# Isoform of Q9ES72, Cysteine rich protein 61 (Cyr61), Rattus norvegicus [Q66HT5]

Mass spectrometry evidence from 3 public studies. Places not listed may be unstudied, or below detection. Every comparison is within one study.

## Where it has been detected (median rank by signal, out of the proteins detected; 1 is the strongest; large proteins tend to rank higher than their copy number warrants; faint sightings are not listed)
  R28 cells | #450 of 4200 (1 study)

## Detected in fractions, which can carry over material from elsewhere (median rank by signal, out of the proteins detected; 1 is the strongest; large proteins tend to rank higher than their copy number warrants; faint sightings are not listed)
  L6 myoblasts, membranes | #1700 of 6200 (1 study)

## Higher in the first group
  Tbx18 transduction vs GFP transduction [neonatal rat ventricular myocytes in culture]: 1.9× (n=5)

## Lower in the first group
  1 day of differentiation vs undifferentiated myoblasts [membrane-enriched fraction of rat L6 myoblast cell line differentiated into myotubes]: 2× (n=3)
  3 days of differentiation vs undifferentiated myoblasts [membrane-enriched fraction of rat L6 myoblast cell line differentiated into myotubes]: 1.7× (n=3)
  7-day myotubes vs undifferentiated myoblasts [membrane-enriched fraction of rat L6 myoblast cell line differentiated into myotubes]: 1.9× (n=3)